== Mediator of RNA polymerase II transcription subunit 12 (Med12), Mus musculus ==

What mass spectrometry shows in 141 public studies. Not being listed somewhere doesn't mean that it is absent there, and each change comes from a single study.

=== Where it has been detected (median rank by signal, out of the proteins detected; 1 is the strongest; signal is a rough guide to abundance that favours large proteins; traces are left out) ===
  MIN6 cells  no. 320 of 8300 (1 study)
  embryo head  no. 1100 of 7400 (1 study)
  B16-F10 cells  no. 1900 of 7400 (1 study)
  Th2 cells  no. 1900 of 7200 (2 studies, 1600 to 2200)
  naive CD4+ T cells  no. 1500 of 4200 (2 studies, 940 to 2100)
  cardiac outflow tract  no. 1900 of 6200 (1 study)
  ML-1 cells  no. 2100 of 7000 (1 study)
  Th17 cells  no. 2000 of 6000 (1 study)
  MH22a cells  no. 2000 of 6300 (1 study)
  colon epithelium (Mus musculus with Citrobacter rodentium)  no. 2100 of 6300 (1 study)
  E0771 cells  no. 2100 of 6000 (1 study)
  activated CD4+ T cells  no. 1900 of 4600 (2 studies, 1900 to 2000)
  B cells  no. 2500 of 6800 (2 studies, 1400 to 3600)
  spinal cord macrophages  no. 2900 of 8400 (1 study)
  colon epithelial cells  no. 2700 of 7300 (2 studies, 2200 to 3200)
  blood progenitor cells  no. 3000 of 8300 (1 study)
  activated B cells  no. 3000 of 7800 (2 studies, 2600 to 3300)
  hepatoma cells  no. 3200 of 8600 (1 study)
  small intestine  no. 2900 of 6900 (1 study)
  paw skin  no. 3000 of 6900 (2 studies, 2900 to 3000)
  primary neurons  no. 3400 of 9200 (1 study)
  neocortex  no. 2600 of 5100 (1 study)
  Ba/F3 cells  no. 2700 of 5300 (2 studies, 1400 to 3900)
  Hepa 1-6 cells  no. 3300 of 7800 (1 study)
  induced regulatory T cells  no. 2300 of 3800 (1 study)
  posterior presomitic mesoderm  no. 3200 of 7400 (1 study)
  anterior presomitic mesoderm  no. 3300 of 7500 (1 study)
  blood myeloid cells  no. 2900 of 6000 (1 study)
  glomeruli  no. 3800 of 9700 (1 study)
  retinal progenitor cells  no. 2700 of 4700 (1 study)
  somites  no. 3400 of 7500 (1 study)
  bone marrow-derived macrophages  no. 3500 of 7800 (3 studies, 2800 to 4500)
  spinal cord stem cell cultures  no. 2800 of 4900 (1 study)
  fibroblasts  no. 3200 of 6400 (2 studies, 3000 to 3500)
  MutuDC cells  no. 3300 of 6400 (1 study)
  cortical neurons (Mus musculus with West Nile virus)  no. 2800 of 4800 (1 study)
  LLC cells  no. 3000 of 5500 (1 study)
  natural killer cells  no. 2900 of 4600 (1 study)
  microglia  no. 3600 of 7200 (2 studies, 2600 to 4500)
  spleen B cells  no. 3300 of 5900 (2 studies, 3100 to 3400)
  mIMCD-3 cells  no. 2900 of 4700 (1 study)
  spinal cord neural stem cells  no. 3100 of 5400 (1 study)
  C2C12 cells  no. 3600 of 7200 (1 study)
  T cells  no. 3500 of 6800 (2 studies, 2600 to 4400)
  lymph node T cells  no. 3600 of 7000 (1 study)
  CD4+ T cells  no. 3600 of 7100 (5 studies, 1800 to 4000)
  activated splenocytes  no. 3100 of 5000 (1 study)
  lung neutrophils  no. 2800 of 4200 (1 study)
  embryonic fibroblasts  no. 3600 of 6700 (13 studies, middle half 2600 to 4000)
  intestine  no. 3000 of 4500 (1 study)
  muscle stem cells  no. 3700 of 6900 (1 study)
  AML cells  no. 3400 of 5600 (1 study)
  embryo  no. 3400 of 5700 (1 study)
  NIH-3T3 cells  no. 3600 of 6200 (2 studies, 3300 to 3900)
  CD8+ T cells  no. 3800 of 6800 (8 studies, middle half 3000 to 4600)
  cortical neurons  no. 3800 of 6900 (3 studies, 2300 to 4600)
  embryonic stem cells  no. 4000 of 7200 (6 studies, 3100 to 4600)
  cytotoxic T cells  no. 3800 of 6700 (4 studies, 3500 to 4000)
  bone marrow inflammatory monocytes  no. 3900 of 6700 (1 study)
  mammary xenograft tumor (Homo sapiens with Mus musculus)  no. 4300 of 8100 (1 study)
  primary myoblasts  no. 3700 of 6000 (1 study)
  spermatogonia  no. 4100 of 7300 (1 study)
  femur  no. 3900 of 6200 (1 study)
  thymus  no. 4400 of 7900 (2 studies, 3900 to 4800)
  head  no. 3800 of 5800 (1 study)
  B16 cells  no. 3800 of 5600 (1 study)
  podocytes  no. 4300 of 7400 (1 study)
  lung fibroblasts  no. 4300 of 7100 (1 study)
  pelvis  no. 4000 of 6100 (1 study)
  IMG microglial cells  no. 4600 of 7700 (2 studies, 4200 to 4900)
  spermatocytes  no. 4400 of 7000 (1 study)
  liver  no. 4700 of 7400 (5 studies, 92 to 6100)
  NSC-34 cells  no. 4400 of 6300 (1 study)
  forearm bone  no. 4500 of 6400 (1 study)
  lung  no. 4900 of 7500 (4 studies, 3700 to 5600)
  forebrain  no. 5000 of 7600 (1 study)
  spleen  no. 5100 of 7900 (6 studies, 1500 to 5500)
  intestinal epithelial cells  no. 5100 of 7300 (1 study)
  hippocampus  no. 5600 of 8400 (1 study)
  brain  no. 6400 of 11000 (1 study)
  colon  no. 6200 of 8800 (1 study)

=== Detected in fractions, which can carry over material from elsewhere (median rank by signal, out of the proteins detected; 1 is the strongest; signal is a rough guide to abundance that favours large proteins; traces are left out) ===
  prefrontal cortex, synaptic membranes  no. 200 of 3100 (1 study)
  hippocampus, synaptic membranes  no. 260 of 2900 (1 study)
  cerebellum, synaptic membranes  no. 450 of 3000 (1 study)
  C2C12 cells, nucleus  no. 750 of 5800 (1 study)

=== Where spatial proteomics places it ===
  nucleus, including nuclear pore complex  cortical neurons

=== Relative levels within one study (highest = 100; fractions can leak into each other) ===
  paw skin 100, dorsal root ganglion 25
  fractions of neural stem cells: nucleus 100, whole 35, cytosol 22

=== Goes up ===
  Ant2 knockout vs wild type, in CD8 T cells from spleen of mice: quantified only in Ant2 knockout (n=5)
  DSS colitis day 10 vs healthy, in decellularized extracellular matrix of colon from mice: 1.9-fold (n=5)
  DSS colitis day 80 vs healthy, in decellularized extracellular matrix of colon from mice: 2.6-fold (n=5)
  CRM12 C. rodentium-attached cells (6 dpi) vs uninfected, in EpCAM+ colonic epithelial cells sorted from distal colon of C57BL/6 mice: 1.3-fold (n=3)
  serum/LIF steady state vs 2iL ground state, in mouse E14Tg2a embryonic stem cells: quantified only in SL steady state (n=3)
  epiblast-like stem cells (72 h) vs 2iL ground state, in mouse E14Tg2a embryonic stem cells: quantified only in EpiLSC (n=3)
  2iL to serum/LIF for 3 days vs 2iL, in mouse E14Tg2a embryonic stem cells: quantified only in SL day 3 (n=3)
  2iL to serum/LIF for 7 days vs 2iL, in mouse E14Tg2a embryonic stem cells: quantified only in SL day 7 (n=3)

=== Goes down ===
  anti-CD40 (40 h) vs naive, in B cells purified from lymph nodes of adult C57BL/6 mice: 1.7-fold (n=3)
  anti-IgM + anti-CD40 (40 h) vs naive, in B cells purified from lymph nodes of adult C57BL/6 mice: 1.6-fold (n=3)
  4 weeks vs 1 week of age, in brain of C57BL/6J mice: 2.6-fold (n=9)
  day 3 vs day 0 of reprogramming, CYLD-deficient, in mouse embryonic fibroblasts and early iPSC colonies during reprogramming with Yamanaka factors: 1.6-fold (n=3)
  Pam3CSK4 (100 ng/mL, 6 h) vs untreated, in immortalized bone-marrow-derived macrophages from mice: quantified only in Untreated (n=3)
  Pam3CSK4 priming then transfected Kdo2-lipid A vs untreated, in immortalized bone-marrow-derived macrophages from mice: quantified only in Untreated (n=3)
  CCl4 vs olive oil control, in liver of male C57BL/6 mice: 1.5-fold (n=3)
  IgE and IL-4 vs untreated, in cultured primary mouse mast cells: 2.2-fold (n=4)
  IL-4 and IL-33 vs untreated, in cultured primary mouse mast cells: 2.1-fold (n=4)
  IgE, IL-4 and IL-33 vs untreated, in cultured primary mouse mast cells: 2.2-fold (n=4)
  imiquimod with vehicle gel vs vehicle gel only, in back skin of adult mice: 1.6-fold (n=6)
  early pachytene vs zygotene spermatocytes, in sorted male germ cells from mouse testis: 1.7-fold (n=3)
  cold (5 °C) vs thermoneutral (30 °C), 3 weeks, in subcutaneous white adipose tissue of male C57BL/6J mice: 1.5-fold (n=5)

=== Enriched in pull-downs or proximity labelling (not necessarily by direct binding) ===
  biotin-labelled p300 proximity pull-down vs no-biotin control, in streptavidin pull-downs from mouse embryonic stem cells expressing a p300 proximity-labelling fusion: quantified only in Plus biotin (n=6)
  biotin-labelled p300 proximity pull-down vs no-biotin control, in streptavidin pull-downs from mouse gastruloids expressing a p300 proximity-labelling fusion: 8.5-fold (n=3)
  MCM2-TurboID pull-down vs control, in streptavidin pull-downs of biotinylated proteins from S-phase synchronized mouse NIH3T3 cells: quantified only in MCM2 (n=2)
  POLE3-TurboID pull-down vs control, in streptavidin pull-downs of biotinylated proteins from S-phase synchronized mouse NIH3T3 cells: quantified only in POLE3 (n=2)
  POLE4-TurboID pull-down vs control, in streptavidin pull-downs of biotinylated proteins from S-phase synchronized mouse NIH3T3 cells: quantified only in POLE4 (n=2)

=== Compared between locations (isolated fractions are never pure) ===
  cerebellum vs hippocampus, males, in Mus musculus synaptic membranes: 1.6-fold lower (n=4)
  nucleus vs whole cell input, in mouse neural stem cells: 2.6-fold higher (n=4)
  nucleus vs cytosol, in mouse neural stem cells: 3.8-fold higher (n=4)

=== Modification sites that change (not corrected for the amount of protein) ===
  S1260 phosphorylation (A2AGH6): 4OHT induction of cRAF-ErT2 (2 h) vs non-induced, both with DMSO, in Erk1-knockout, Erk2-null mouse embryonic stem cells expressing analogue-sensitive Erk2 Q103A and inducible cRAF-ErT2: 2.9-fold higher (n=3)
  S1260 phosphorylation (A2AGH6): 1-NM-PP1 vs DMSO pretreatment, both with 4OHT induction, in Erk1-knockout, Erk2-null mouse embryonic stem cells expressing analogue-sensitive Erk2 Q103A and inducible cRAF-ErT2: 2.6-fold lower (n=3)
  S553 phosphorylation (A2AGH6): JAK2 V617F vs wild-type JAK2, both untreated, in mouse Ba/F3 pro-B cells expressing JAK2: 2.3-fold higher (n=4)
  S636 phosphorylation (A2AGH6): day 3 vs day 1 after plating, Erk1 R84H, in mouse NIH3T3 cell clones stably expressing human Erk1: 2.1-fold higher (n=3)
  S699 phosphorylation (A2AGH6): dexamethasone vs untreated, both unstimulated, in mouse 3T3-L1 adipocytes differentiated in culture: 1.6-fold lower (n=4)
  S699 phosphorylation (A2AGH6): JAK2 V617F vs wild-type JAK2, both untreated, in mouse Ba/F3 pro-B cells expressing JAK2: 3.9-fold lower (n=4)
  S699 phosphorylation (A2AGH6): EPO vs untreated, wild-type JAK2, in mouse Ba/F3 pro-B cells expressing JAK2: 1.8-fold lower (n=4)
  S699 phosphorylation (A2AGH6): quizartinib (24 h) vs untreated, in mouse Ba/F3 cells expressing FLT3-ITD with the insertion in the juxtamembrane domain: 2.2-fold higher (n=4)
  S701 phosphorylation (A2AGH6): dexamethasone vs untreated, both insulin-stimulated, in mouse 3T3-L1 adipocytes differentiated in culture: 1.7-fold lower (n=4)
  S701 phosphorylation (A2AGH6): dexamethasone vs untreated, both unstimulated, in mouse 3T3-L1 adipocytes differentiated in culture: 1.7-fold lower (n=4)
  S701 phosphorylation (A2AGH6): EPO vs untreated, wild-type JAK2, in mouse Ba/F3 pro-B cells expressing JAK2: 2.2-fold lower (n=4)